**Rattus norvegicus Larp1b La ribonucleoprotein 1B**

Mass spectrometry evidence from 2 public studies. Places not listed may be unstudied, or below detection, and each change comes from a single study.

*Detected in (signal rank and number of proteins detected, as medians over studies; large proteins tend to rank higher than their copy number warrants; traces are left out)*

* testis [#1600 of 5600 (1 study)]
* heart [#4500 of 6700 (1 study)]

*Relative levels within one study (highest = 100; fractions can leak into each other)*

* testis 100, kidney 17, lung 6

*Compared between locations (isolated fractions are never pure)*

* Rattus norvegicus | testis vs kidney | 5.8-fold higher (n=4)